Uncharacterized protein (CTHT_0000170), Chaetomium thermophilum

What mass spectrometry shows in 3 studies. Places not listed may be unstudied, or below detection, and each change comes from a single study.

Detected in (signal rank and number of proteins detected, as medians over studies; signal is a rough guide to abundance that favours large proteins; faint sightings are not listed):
mycelium  no. 910 of 3700 (1 study)
cultured cells  no. 1600 of 5000 (1 study)

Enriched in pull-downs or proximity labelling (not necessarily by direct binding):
Naa15 pull-down vs untagged wild-type control [IgG-Sepharose TAP pull-outs from mycelium of Chaetomium thermophilum]: 2.7x (n=3)